Title: Gallus gallus ABCC3 – Uncharacterized protein

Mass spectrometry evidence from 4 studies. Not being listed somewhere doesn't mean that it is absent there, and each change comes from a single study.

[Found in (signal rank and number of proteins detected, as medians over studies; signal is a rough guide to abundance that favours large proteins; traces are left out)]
bursa of Fabricius (Gallus gallus with Reticuloendotheliosis virus); no. 1200 of 5600 (1 study)
liver; no. 3500 of 5300 (1 study)

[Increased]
chondrogenic micromass cultures from chicken embryonic limb bud chondroprogenitor cells; day 6 vs day 1 of chondrogenic culture: 2.4-fold (n=3)

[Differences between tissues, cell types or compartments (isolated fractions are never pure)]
Gallus gallus embryo cells; migrasomes (collagen) vs cell body: 2.4-fold higher (n=3)
Gallus gallus embryo cells; migrasomes (trypsin) vs cell body: 2.2-fold higher (n=2)